CREB5 – Cyclic AMP-responsive element-binding protein 5 in Homo sapiens [Q02930]

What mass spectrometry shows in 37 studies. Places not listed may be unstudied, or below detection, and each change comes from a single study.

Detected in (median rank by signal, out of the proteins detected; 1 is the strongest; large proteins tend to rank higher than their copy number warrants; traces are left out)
- T2 cells — rank 2900 of 4700 (1 study)
- articular chondrocytes — rank 3700 of 7200 (1 study)
- renal proximal tubular epithelial cells — rank 3600 of 6400 (1 study)
- synovial membrane — rank 3700 of 7000 (1 study)
- renal proximal tubular epithelial cells (Homo sapiens with BK polyomavirus) — rank 3600 of 6400 (1 study)
- SH-SY5Y cells — rank 4100 of 8200 (2 studies)
- iPSC-derived cortical neurons — rank 3200 of 4600 (1 study)
- U2OS cells — rank 4500 of 7800 (2 studies, 3700 to 5400)
- HEK293T cells — rank 4800 of 7800 (4 studies, 2400 to 6700)
- SUM159PT cells — rank 4600 of 7200 (1 study)
- DAOY cells — rank 4800 of 7000 (1 study)
- T-REx-293 cells — rank 6200 of 8900 (1 study)

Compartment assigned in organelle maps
- nucleus — NCI-H1975 cells, HEK293 cells
- nucleus, including speckles — U251 cells

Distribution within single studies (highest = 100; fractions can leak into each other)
- HCC1187 cells 100, BT-549 cells 75, HCC1937 cells 58, HCC1954 cells 35, down to LCC2 cells 18

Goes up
- LPS (24 h) vs untreated [differentiated polarized monolayers of human ARPE-19 cells]: 1.5× (n=3)
- gefitinib-resistant HCC827/GR vs parental HCC827 [human HCC827 lung adenocarcinoma cells]: quantified only in GR resistant (n=3)
- chronic heat stress 39 °C for 1 day vs 37 °C, Hsp90α knockout [human HEK293T cells]: 1.8× (n=3)
- MG132 (from 2 h after infection) vs no MG132, in vaccinia virus infection at 12 h [human HFFF-TERT fibroblasts]: 1.3× (n=3)
- narciclasine (24 h) vs DMSO [human HMC3 microglial cells]: 1.8× (n=3)
- squamous cell carcinoma vs adenocarcinoma [early-stage non-small cell lung cancer tumours]: 1.3× (n=32)
- ALKAL2 (24 h) vs untreated [human NB1 neuroblastoma cells]: 1.4× (n=2)

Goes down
- Torin plus ATR inhibitor vs Torin alone [cultured human cells (FamC set)]: 1.5× (n=4)
- Torin plus ATR inhibitor vs Torin alone [cultured human cells (FamB set)]: 1.3× (n=4)
- MG132 vs DMSO in cysteine-free medium [human HEK293T cells]: 1.7× (n=4)
- DOT1L inhibitor plus EZH2 inhibitor vs DMSO [human OCI-Ly18 diffuse large B cell lymphoma cells]: 3.5× (n=4)
- VZV infection (22 h) vs uninfected [human SK-N-BE2 neuroblastoma cells]: quantified only in uninfected (n=4)
- temozolomide for 6 days vs untreated [human U251 glioblastoma cells under continuous temozolomide treatment]: 1.6× (n=5)
- temozolomide for 21 days vs untreated [human U251 glioblastoma cells under continuous temozolomide treatment]: 2.1× (n=5)

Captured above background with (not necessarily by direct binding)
- N-terminal BirA-PAX3-FOXO1 proximity labelling vs BirA alone [streptavidin pull-downs of biotinylated proteins from human HEK293T cells]: quantified only in N-BirA PAX3-FOXO1 (n=4)
- C-terminal BirA-PAX3-FOXO1 proximity labelling vs BirA alone [streptavidin pull-downs of biotinylated proteins from human HEK293T cells]: quantified only in C-BirA PAX3-FOXO1 (n=4)
- JUN IP in DMSO-treated cells vs JUN IP in JUN-knockout cells [anti-JUN immunoprecipitates from nuclear extracts of human SAOS-2 cells]: 55× (n=4)
- TurboID-Δ40p53α pull-down vs TurboID alone [streptavidin pull-downs from human U2OS Flp-In T-REx cells expressing TurboID fusions, induced with tetracycline for 24 h]: quantified only in Δ40p53α (n=3)

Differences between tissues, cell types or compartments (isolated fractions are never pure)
- nuclear fraction vs cytoplasmic fraction [Homo sapiens HEK293F cells]: quantified only in nucleus input (n=4)

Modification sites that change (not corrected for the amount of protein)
- S402 phosphorylation (Q02930): 10% serum (10 min) vs untreated [human ML-1 cells]: 6× lower (n=4)
- T61 phosphorylation (Q02930): RICTOR shRNA vs scrambled shRNA, both not irradiated [human ACHN kidney cancer cells with RICTOR shRNA vs human ACHN kidney cancer cells with scrambled shRNA]: 8.4× higher (n=4)